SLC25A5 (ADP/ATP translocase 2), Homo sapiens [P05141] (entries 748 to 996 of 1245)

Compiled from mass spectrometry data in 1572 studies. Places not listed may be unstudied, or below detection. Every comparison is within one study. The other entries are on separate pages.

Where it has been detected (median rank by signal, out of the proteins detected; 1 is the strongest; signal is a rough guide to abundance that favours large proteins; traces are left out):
* lymphoma cell lines; no. 1400 of 9100 (1 study)
* memory T cells; no. 1100 of 5500 (1 study)
* MDA-MB-436 cells; no. 580 of 1600 (1 study)
* dermal microvascular endothelial cells; no. 1200 of 6700 (2 studies, 38 to 2300)
* naive pluripotent stem cells; no. 950 of 4300 (1 study)
* stool microbiome (microbial community with Homo sapiens); no. 390 of 720 (1 study)
* urine; no. 670 of 2100 (2 studies, 310 to 1000)
* olfactory bulb; no. 760 of 2700 (1 study)
* articular chondrocytes; no. 930 of 4000 (2 studies, 150 to 1700)
* amnion; no. 690 of 2100 (1 study)
* 3D intestinal model (Homo sapiens with Entamoeba histolytica); no. 520 of 1200 (1 study)
* colon submucosa/wall; no. 820 of 3000 (1 study)
* H1688 cells; no. 700 of 2200 (1 study)
* mammary xenograft tumor (Homo sapiens with Mus musculus); no. 1400 of 8100 (1 study)
* HEL92.1.7 cells; no. 1100 of 5800 (1 study)
* UT-7 cells; no. 1200 of 5900 (1 study)
* K029A cells; no. 1200 of 6600 (1 study)
* NCI-H1568 cells; no. 1300 of 7200 (1 study)
* Kasumi-1 cells; no. 1000 of 4500 (3 studies, 590 to 2900)
* premotor cortex; no. 960 of 3700 (1 study)
* regulatory T cells; no. 880 of 3100 (1 study)
* skeletal muscle myotubes; no. 930 of 3400 (2 studies, 600 to 1300)
* MCF7 and T47D cells; no. 1400 of 7400 (1 study)
* osteoblasts; no. 1300 of 7100 (1 study)
* osteosarcoma cells; no. 1400 of 7100 (1 study)
* 3D intestinal model; no. 530 of 1100 (1 study)
* intervertebral disc (Homo sapiens with Mycobacterium tuberculosis); no. 610 of 1400 (1 study)
* testicular peritubular cells; no. 560 of 1200 (1 study)
* GP2d cells; no. 1300 of 6200 (1 study)
* bone marrow-derived mesenchymal stromal cells; no. 420 of 650 (1 study)
* ACH-3P cells; no. 860 of 2600 (1 study)
* bone marrow mesenchymal progenitor cells; no. 1000 of 3500 (1 study)
* Ewing sarcoma cells; no. 1400 of 7300 (1 study)
* femoral artery; no. 1000 of 3600 (1 study)
* CD3+ T cells; no. 960 of 3100 (1 study)
* SNU-C5 cells (Homo sapiens with Escherichia coli); no. 1600 of 9100 (1 study)
* TEX cells; no. 1400 of 6800 (1 study)
* BT-474 cells; no. 1300 of 5800 (4 studies, 45 to 3400)
* conventional CD4+ T cells; no. 960 of 3000 (1 study)
* LM2 cells; no. 1500 of 7400 (1 study)
* aortic valve; no. 1100 of 3800 (1 study)
* differentiated SH-SY5Y cells; no. 650 of 1300 (1 study)
* mesenchymal stem cells; no. 1200 of 4800 (4 studies, 240 to 2000)
* C-33 A cells; no. 680 of 1400 (1 study)
* cervical squamous cell carcinoma cells; no. 1500 of 6300 (1 study)
* semen; no. 820 of 1800 (1 study)
* HCA2 fibroblasts; no. 860 of 2000 (1 study)
* SNU-C5 cells; no. 1800 of 8000 (1 study)
* pluripotent stem cell-derived neurons; no. 1300 of 4100 (1 study)
* visceral adipose tissue; no. 970 of 2400 (2 studies, 780 to 1200)
* JJN-3 cells; no. 1800 of 8400 (1 study)
* myoblasts (Homo sapiens with Zika virus); no. 1100 of 3300 (1 study)
* giant cell tumor of bone cells; no. 1700 of 7000 (1 study)
* endothelial cells; no. 1300 of 4300 (1 study)
* embryoid bodies; no. 1800 of 7200 (1 study)
* lymphoblastoid cells; no. 1200 of 3600 (2 studies, 780 to 1700)
* coronary artery smooth muscle cells; no. 1200 of 3600 (2 studies, 1000 to 1500)
* iPSC-derived retinal pigment epithelium; no. 1800 of 7600 (1 study)
* tear fluid; no. 1200 of 3100 (3 studies, 920 to 1300)
* 3D bone model; no. 1200 of 3300 (1 study)
* cartilage chondrocytes; no. 1200 of 3100 (1 study)
* 1BR3-hTERT cells; no. 1800 of 7400 (1 study)
* lymph node; no. 960 of 2000 (1 study)
* cancer-associated fibroblasts; no. 1800 of 6700 (2 studies, 940 to 2600)
* fibroblasts (Homo sapiens with Murine respirovirus); no. 1800 of 7300 (1 study)
* blood serum; no. 680 of 980 (2 studies, 430 to 920)
* myoblasts; no. 1300 of 3400 (1 study)
* WI-38 cells; no. 1100 of 2500 (1 study)
* feces (microbial community with Homo sapiens); no. 880 of 1600 (1 study)
* uterine fluid; no. 1100 of 2400 (1 study)
* skeletal muscle fibers; no. 900 of 1700 (4 studies, 570 to 1100)
* aqueous humor; no. 800 of 1300 (2 studies, 400 to 1200)
* thrombus; no. 970 of 1800 (2 studies, 500 to 1400)
* lung microvascular endothelial cells; no. 1600 of 4600 (1 study)
* ovarian clear cell carcinoma cells; no. 1800 of 6100 (1 study)
* lentoid bodies; no. 2200 of 8700 (1 study)
* iPSC-derived neural cells; no. 2200 of 8300 (1 study)
* melanoma tumor; no. 1200 of 2700 (1 study)
* exocrine pancreas parenchyma; no. 1200 of 2500 (1 study)
* iris; no. 1300 of 2800 (1 study)
* MRC-5 cells (Homo sapiens with Simian adenovirus Y25 with Severe acute respiratory syndrome coronavirus 2); no. 1900 of 5900 (1 study)
* muscle-tendon tissue; no. 1300 of 3000 (1 study)
* vertebra; no. 1800 of 5700 (1 study)
* foreskin fibroblasts; no. 1300 of 3000 (3 studies, 750 to 2100)
* intervertebral disc; no. 920 of 1400 (1 study)
* iPSC-derived neuronal cells; no. 2200 of 7600 (1 study)
* pelvis; no. 1800 of 5400 (1 study)
* metastatic tumor; no. 1200 of 2100 (1 study)
* mature scar; no. 980 of 1400 (1 study)
* drain fluid; no. 1000 of 1500 (1 study)
* outer annulus fibrosus; no. 1000 of 1500 (1 study)
* skull; no. 1900 of 5100 (1 study)
* decidua; no. 1200 of 1900 (1 study)
* dental pulp stem cells; no. 1800 of 4400 (1 study)
* MRC-5 cells; no. 1900 of 4700 (2 studies, 1900 to 2000)
* Burkitt lymphoma tumor; no. 2000 of 4900 (1 study)
* B-ALL cells; no. 1300 of 1800 (1 study)
* olfactory neuroepithelial cells; no. 1700 of 2900 (1 study)
* Flp-In 293 cells; no. 2900 of 7700 (1 study)
* telencephalic organoids; no. 2600 of 5900 (1 study)
* mitral valve; no. 1800 of 3000 (1 study)
* mesangial cells; no. 3300 of 6800 (1 study)
* CHME3 cells; no. 2600 of 3800 (1 study)

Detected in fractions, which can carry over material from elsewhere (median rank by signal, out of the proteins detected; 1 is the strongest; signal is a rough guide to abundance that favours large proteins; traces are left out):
* L363 cells, cell surface; no. 3 of 3000 (1 study)
* HEK293T cells, mitochondria; no. 3 of 2800 (3 studies, 1 to 13)
* U2OS cells, mitochondria-enriched membranes; no. 4 of 3900 (1 study)
* glomerulus, cellular fraction; no. 4 of 2300 (1 study)
* glioblastoma cells, mitochondria-associated membranes; no. 8 of 7500 (1 study)
* umbilical vein endothelial cells, mitochondria (Homo sapiens with Acinetobacter baumannii); no. 5 of 2600 (1 study)
* lung adenocarcinoma cell lines, membranes; no. 5 of 2200 (1 study)
* kidney tubulointerstitium, cellular fraction; no. 5 of 2000 (1 study)
* umbilical vein endothelial cells, mitochondria; no. 7 of 2900 (1 study)
* U2OS cells, mitochondrial membranes; no. 10 of 3600 (1 study)
* AMO-1 cells, cell surface; no. 9 of 2600 (3 studies, 3 to 40)
* ARH-77 cells, cell surface; no. 10 of 2500 (1 study)
* fetal cortex cerebroids, insoluble extracellular matrix fraction; no. 11 of 2500 (1 study)
* MM.1S cells, cell surface; no. 13 of 2900 (1 study)
* HEK293 cells, mitochondria; no. 15 of 2900 (7 studies, 7 to 470)
* NCCIT cells, membranes; no. 19 of 3400 (1 study)
* monocyte-derived macrophages, cell surface; no. 10 of 890 (1 study)
* HepG2 cells, mitochondria; no. 14 of 1700 (1 study)
* HAP1 cells, mitochondria; no. 20 of 2700 (1 study)
* HCT116 cells, mitochondria; no. 16 of 1900 (2 studies, 15 to 18)
* DOK cells, migrasomes; no. 20 of 2300 (1 study)
* K562 cells, SMA-resistant membranes; no. 12 of 710 (1 study)
* U2OS cells, mitochondria; no. 23 of 2100 (1 study)
* HL-60 cells, SMA-resistant membranes; no. 19 of 1400 (1 study)
* MCF7 cells, membrane and organelle fraction; no. 22 of 1800 (1 study)
* induced pluripotent stem cells, mitochondria-enriched membranes; no. 30 of 3300 (1 study)
* substantia nigra, synaptosomes; no. 17 of 1100 (1 study)
* SH-SY5Y cells, extracellular neuromelanin-like granules; no. 23 of 1900 (1 study)
* T128 cells, cell surface; no. 28 of 2800 (1 study)
* cerebral cortex, sarkosyl-insoluble fraction; no. 23 of 1800 (1 study)
* RPMI 8226 cells, cell surface; no. 31 of 2900 (2 studies, 14 to 48)
* K562 cells, mitochondria; no. 33 of 3100 (1 study)
* KBM-7 cells, chromatin; no. 34 of 3200 (1 study)
* SK-BR-3 cells, membranes; no. 30 of 2500 (1 study)
* MDA-MB-231 cells, nucleus; no. 43 of 4600 (1 study)
* substantia nigra, neuromelanin granules; no. 28 of 1800 (1 study)
* BEL-1 cells, cell surface; no. 32 of 2300 (1 study)
* liver, low-speed pellet; no. 41 of 3600 (1 study)
* dermal fibroblasts, extracellular matrix; no. 26 of 1400 (1 study)
* Jurkat cells, SMA-resistant membranes; no. 28 of 1500 (1 study)
* brain white matter, myelin; no. 52 of 4600 (1 study)
* SK-N-AS cells, plasma membrane; no. 55 of 4400 (1 study)
* T24 cells, extracellular matrix; no. 25 of 880 (1 study)
* pancreatic cancer cell lines, nucleus; no. 47 of 2800 (1 study)
* HEK293 cells, polysome fractions 9-10; no. 49 of 2900 (1 study)
* HEK293T cells, mitoribosomes; no. 22 of 580 (1 study)
* kidney organoids, extracellular matrix; no. 55 of 3500 (1 study)
* KE-37 cells, centrosomes; no. 53 of 3000 (1 study)
* kidney tubulointerstitium, extracellular matrix-enriched fraction; no. 38 of 1500 (1 study)
* MDA-MB-231 cells, cell surface; no. 21 of 450 (1 study)
* Caco-2 cells, membranes; no. 52 of 2600 (1 study)
* EBV B lymphoblastoid cells, cell surface; no. 53 of 2700 (1 study)
* K562 cells, mitochondria insoluble fraction; no. 53 of 2700 (1 study)
* UM-UC-3 cells, extracellular matrix; no. 27 of 650 (1 study)
* J82 cells, extracellular matrix; no. 22 of 430 (1 study)
* PNT2 cells, membranes; no. 59 of 3000 (1 study)
* 16HBE14o- cells, microvesicles; no. 67 of 3800 (1 study)
* HEK293T cells, FUS droplets; no. 53 of 2400 (1 study)
* RS4;11 cells, cell surface; no. 58 of 2600 (1 study)
* melanoma cells, 40S ribosomal subunits; no. 25 of 460 (1 study)
* HEK293 cells, exported nanoparticle-condensate complexes; no. 59 of 2500 (1 study)
* PC-3 cells, membranes; no. 81 of 4600 (1 study)
* OVCAR-8 cells, cell surface; no. 44 of 1300 (1 study)
* MDA-MB-231 cells, membranes; no. 80 of 4300 (1 study)
* NCI-H358 tumoroids, extracellular matrix extract; no. 63 of 2500 (1 study)
* HEK293T cells, SDS-insoluble fraction; no. 21 of 280 (1 study)
* MIA PaCa-2 cells, cell surface; no. 48 of 1300 (1 study)
* activated naive B cells, membranes; no. 23 of 290 (1 study)
* retinal pigment epithelium, mitochondria-enriched fraction; no. 95 of 4100 (1 study)
* HEK293T cells, gel filtration complex fractions; no. 58 of 1500 (1 study)
* Jurkat cells, nucleus; no. 65 of 1900 (1 study)
* fetal cortex cerebroids, soluble ECM fraction; no. 79 of 2800 (1 study)
* HEK293 cells, polysome fractions 11-20; no. 73 of 2300 (1 study)
* spinal cord, synaptoneurosomes; no. 110 of 5500 (1 study)
* HEK293F cells, microsomes; no. 95 of 3500 (1 study)
* BV-173 cells, cell surface; no. 83 of 2500 (1 study)
* U2OS cells, SDS-insoluble fraction; no. 53 of 1000 (1 study)
* HEK293 cells, Sarkosyl-soluble fraction; no. 97 of 3300 (1 study)
* breast cancer bone metastatic cells, Dact1 condensates; no. 56 of 1100 (1 study)
* H1299 cells, nuclear inclusions; no. 100 of 3300 (1 study)
* myoblasts, membranes; no. 96 of 3000 (1 study)
* PC-3 cells, extracellular vesicles; no. 110 of 3600 (1 study)
* rhabdomyosarcoma cells, membranes; no. 120 of 4500 (1 study)
* HEK293T cells, lysosomes; no. 98 of 2700 (1 study)
* myeloma plasma cells, cell surface; no. 87 of 2000 (1 study)
* K562 cells, mitochondria soluble fraction; no. 91 of 2200 (1 study)
* SK-N-BE(2)-C cells, plasma membrane; no. 140 of 4900 (1 study)
* KG-1a cells, SMA-resistant membranes; no. 100 of 2700 (1 study)
* bronchial epithelial cells, mucus; no. 130 of 4000 (1 study)
* SHEP21N cells, membranes; no. 120 of 3200 (1 study)
* PANC-1 cells, cell surface; no. 82 of 1400 (1 study)
* HUVEC, extracellular matrix deposit; no. 91 of 1700 (1 study)
* melanoma cells, 80S monosomes; no. 35 of 250 (1 study)
* cerebral cortex, synaptosomes; no. 65 of 840 (1 study)
* REH cells, cell surface; no. 110 of 2300 (1 study)
* NALM-6 cells, SMA-resistant membranes; no. 58 of 580 (1 study)
* fibroblasts, mitochondria-enriched membranes; no. 140 of 3100 (1 study)
* glomerulus, extracellular matrix-enriched fraction; no. 81 of 1100 (1 study)
* coronary artery endothelial cells, nucleus; no. 87 of 1200 (1 study)
* melanoma cells, 60S ribosomal subunits; no. 37 of 200 (1 study)
* U2OS cells, microtubule-enriched residue; no. 150 of 2800 (1 study)
* SUP-B15 cells, cell surface; no. 140 of 2300 (1 study)
* MCF7 cells, nucleus; no. 90 of 980 (1 study)
* brain microvascular endothelial cells, extracellular vesicles; no. 160 of 2900 (1 study)
* SH-SY5Y cells, mitochondria; no. 160 of 3000 (1 study)
* MIA PaCa-2 cells, membranes; no. 140 of 2300 (1 study)
* HCT116 cells, membranes; no. 170 of 3100 (2 studies, 110 to 230)
* SH-SY5Y cells, cell surface; no. 150 of 2300 (1 study)
* SEM cells, cell surface; no. 150 of 2400 (1 study)
* pancreatic cancer cell lines, cell surface; no. 180 of 3600 (1 study)
* prostate cancer cells, culture medium; no. 190 of 3600 (2 studies, 140 to 240)
* LAPC-4 cells, extracellular vesicles; no. 240 of 5600 (1 study)
* breast, extracellular matrix; no. 74 of 540 (1 study)
* skin, amyloid fibril extract; no. 140 of 1900 (1 study)
* apoptotic bodies, extracellular vesicles; no. 160 of 2200 (1 study)
* MDA-MB-231 cells, mitochondria; no. 160 of 2100 (1 study)
* Caco-2 cells, culture medium; no. 160 of 2000 (1 study)
* RPE-1 cells, cell-derived extracellular matrix; no. 120 of 1200 (1 study)
* KOPN-8 cells, cell surface; no. 170 of 2100 (1 study)
* 16HBE14o- cells, microvesicles (Homo sapiens with Mycobacteroides abscessus); no. 240 of 4500 (1 study)
* MCF-12F cells, mitochondria; no. 170 of 2100 (1 study)
* angular gyrus, sarkosyl-insoluble fraction; no. 320 of 7500 (1 study)
* HEK293 cells, soluble fraction; no. 240 of 4300 (1 study)
* NCI-H358 cells in decellularized lung scaffold, extracellular matrix extract (Homo sapiens with Rattus norvegicus); no. 200 of 3000 (1 study)
* trophectoderm stem cells, nanovesicles; no. 170 of 2100 (1 study)
* liver, RIPA-soluble fraction; no. 180 of 2200 (1 study)
* angular gyrus, Sarkosyl-soluble fraction; no. 240 of 4000 (1 study)
* fibroblasts, mitochondria; no. 180 of 2300 (1 study)
* HPDE6-C7 cells, cell-derived extracellular matrix; no. 91 of 570 (1 study)
* stomach, ultrafiltrate below 10 kDa; no. 160 of 1700 (1 study)
* HEp3 xenograft tumor, extracellular matrix (Homo sapiens with Mus musculus); no. 53 of 180 (1 study)
* MRC-5 cells, extracellular vesicles; no. 110 of 830 (1 study)
* CD4+ T cells, cell surface; no. 81 of 420 (1 study)
* HAP1 cells, nucleus; no. 200 of 2400 (1 study)
* neuroblastoma xenograft, plasma membrane; no. 270 of 4300 (1 study)
* BEAS-2B cells, cytoplasm; no. 260 of 3800 (1 study)
* foreskin fibroblasts, cytoplasm; no. 320 of 5900 (1 study)
* adipocytes, mitochondria; no. 190 of 2000 (1 study)
* skin, soluble ECM extract; no. 110 of 700 (1 study)
* Ewing sarcoma xenograft tumors, plasma membrane (Homo sapiens with Mus musculus); no. 180 of 1800 (1 study)
* frontal cortex, extracellular matrix; no. 130 of 900 (1 study)
* metastatic melanoma tissue, extracellular vesicles; no. 330 of 6000 (1 study)
* plasma cells, cell surface; no. 260 of 3500 (1 study)
* BEAS-2B cells, nucleus; no. 280 of 3600 (1 study)
* SU-DHL-5 cells, chromatin; no. 270 of 3400 (1 study)
* HCT116 cells, nucleus; no. 260 of 3100 (4 studies, 34 to 400)